**ERG3 (Delta(7)-sterol 5(6)-desaturase ERG3), Saccharomyces cerevisiae**

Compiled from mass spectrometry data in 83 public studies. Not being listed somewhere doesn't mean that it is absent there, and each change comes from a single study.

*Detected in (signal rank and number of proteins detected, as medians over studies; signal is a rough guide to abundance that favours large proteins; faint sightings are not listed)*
- cultured cells | #1000 of 3300 (70 studies, middle half 740 to 1400)

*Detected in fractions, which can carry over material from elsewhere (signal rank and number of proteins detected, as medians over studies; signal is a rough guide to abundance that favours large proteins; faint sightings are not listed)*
- cultured cells, ER membranes, Elo3 immunoisolation | #21 of 2100 (1 study)
- cultured cells, ER membranes, Rtn1 immunoisolation | #45 of 1600 (1 study)
- cultured cells, 6,000 g pellet | #210 of 4000 (1 study)
- cultured cells, vacuolar membrane | #200 of 2600 (1 study)
- cultured cells, carbonate-washed membranes | #240 of 2900 (1 study)
- cultured cells, 3,000 g pellet | #290 of 3900 (1 study)
- cultured cells, 1,000 g pellet | #320 of 3900 (1 study)
- cultured cells, 12,000 g pellet | #330 of 3600 (1 study)
- cultured cells, mitochondria | #580 of 3500 (2 studies, 480 to 690)
- cultured cells, insoluble fraction | #610 of 3000 (2 studies, 530 to 690)
- cultured cells, nucleus | #670 of 3400 (2 studies, 660 to 680)
- cultured cells, crude membranes | #740 of 3500 (1 study)
- cultured cells, 24,000 g pellet | #790 of 3400 (1 study)

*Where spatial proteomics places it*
- endoplasmic reticulum | yeast cells

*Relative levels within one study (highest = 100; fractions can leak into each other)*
- fractions of cultured cells: ER membranes, Rtn1 immunoisolation 100, carbonate-washed membranes 17, crude membranes 6, whole 2
- fractions of cultured cells: 6,000 g pellet 100, 3,000 g pellet 93, 1,000 g pellet 75, 12,000 g pellet 44, down to 78,000 g pellet 3

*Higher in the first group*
- rpn4 deletion vs wild type, both untreated [wild-type Saccharomyces cerevisiae cells grown in SCD medium]: 1.6× (n=4)
- 2 h recovery vs YPE growth, wild type [Saccharomyces cerevisiae cells]: 1.5× (n=3)
- PMR1 deletion vs wild type [Saccharomyces cerevisiae cells grown on synthetic minimal glucose medium for 24 h]: 1.6× (n=3)
- 41°C for 4 h vs 25°C, in wild-type [Saccharomyces cerevisiae BY4741 cells grown in YPD]: 1.7× (n=3)
- oleate vs glucose as carbon source [whole cells of Saccharomyces cerevisiae strain BY4741]: 2× (n=4)
- antimycin A vs no antimycin A, 20 h glucose starvation [haploid Saccharomyces cerevisiae cells grown in SCD medium]: 1.9× (n=4)
- 37 °C vs 23 °C in wild type [mitochondria isolated from Saccharomyces cerevisiae YPH499 cells]: 1.8× (n=4)

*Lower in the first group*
- 42 °C for 30 min vs 25 °C [Saccharomyces cerevisiae cultures (total lysate)]: 2.3× (n=3)
- nitrogen limitation (C/N 30) vs carbon limitation [Saccharomyces cerevisiae chemostat cultures at dilution rate 0.2 per hour]: 1.7× (n=2)
- nitrogen limitation (C/N 50) vs carbon limitation [Saccharomyces cerevisiae chemostat cultures at dilution rate 0.2 per hour]: 1.8× (n=2)
- NatB catalytic subunit (naa20) knockout vs wild type, both in synthetic complete medium at 30 °C [BY4741 yeast cells]: 5.5× (n=4)
- two-compartment scale-down system with glucose gradients vs single well-mixed chemostat [glucose-limited chemostat cultures of Saccharomyces cerevisiae CEN.PK113-7D]: 1.8× (n=18)
- 42 °C for 60 min vs 25 °C, Hsf1-depleted Msn2/4-deleted cells [Saccharomyces cerevisiae cells]: 2.1× (n=3)
- 5 h vs 0 h in sporulation medium [diploid SK1 budding yeast cells]: 3.1× (n=3)
- 10 h vs 0 h in sporulation medium [diploid SK1 budding yeast cells]: 5.1× (n=3)
- 2 h glycerol at 37°C vs glucose, wild type [Saccharomyces cerevisiae BY4741 cells]: 2× (n=4)
- atg13 deletion vs wild type, both under nitrogen starvation [Saccharomyces cerevisiae W303-derived yeast cells]: 1.7× (n=3)
- atg13 pho81 double deletion vs wild type, both under nitrogen starvation [Saccharomyces cerevisiae W303-derived yeast cells]: 1.7× (n=3)
- desiccated and rehydrated soluble fraction vs total lysate [clarified lysate of Saccharomyces cerevisiae BY4742 cells from log-phase culture]: 4.2× (n=3)
- ethanol vs glucose as carbon source, wild type [Saccharomyces cerevisiae cells]: 1.8× (n=4)
- glucose starvation in SC medium for 20 h vs exponential growth in glucose medium [haploid Saccharomyces cerevisiae cells grown in SCD medium]: 1.7× (n=4)

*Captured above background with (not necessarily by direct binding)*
- Mcm4-GFP pull-down vs untagged control, both with MMS [GFP-trap pull-downs from Saccharomyces cerevisiae W303 cells]: quantified only in Mcm4-GFP, MMS (n=3)
- ALFA-tagged Lcb1 pull-down vs untagged control pull-down [anti-ALFA pull-downs from Saccharomyces cerevisiae cells]: 4.4× (n=3)
- ALFA-tagged Lcb1 lacking transmembrane helix 1 pull-down vs untagged control pull-down [anti-ALFA pull-downs from Saccharomyces cerevisiae cells]: 2.6× (n=3)

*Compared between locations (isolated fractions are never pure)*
- Elo3-isolated ER membranes vs whole cell lysate [Saccharomyces cerevisiae cells expressing Elo3 bait grown in SCD complete medium]: 30× higher (n=3)
- Rtn1-isolated ER membranes vs whole cell lysate [Saccharomyces cerevisiae cells expressing Rtn1 bait grown in SCD complete medium]: 27× higher (n=3)